Lipophorin receptor 1, isoform K (LpR1), Drosophila melanogaster [A8JRD0]

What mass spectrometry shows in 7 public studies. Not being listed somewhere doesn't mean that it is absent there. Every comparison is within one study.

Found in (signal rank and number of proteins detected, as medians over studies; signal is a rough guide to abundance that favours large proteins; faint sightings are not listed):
- head	no. 3900 of 6200 (2 studies, 3100 to 4800)
- prepupa	no. 4300 of 6900 (1 study)

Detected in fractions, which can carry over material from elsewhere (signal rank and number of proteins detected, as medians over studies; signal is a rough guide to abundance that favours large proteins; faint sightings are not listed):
- L2-4 cells, soluble nuclear extract	no. 990 of 3800 (1 study)

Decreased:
- dissected guts of adult female Drosophila melanogaster | P. entomophila infection (16 h) vs uninfected | 2.3-fold (n=5)
- indirect flight muscles of adult Drosophila melanogaster | salm knockdown vs wild type | 2.1-fold (n=2)

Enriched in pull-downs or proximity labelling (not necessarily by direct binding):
- streptavidin pull-downs of biotinylated proteins from flies with pan-neuronal expression of TurboID-Rab2 | active TurboID-Rab2 Q65L vs inactive TurboID-Rab2 S20N | quantified only in Rab2 Q65L active (n=4)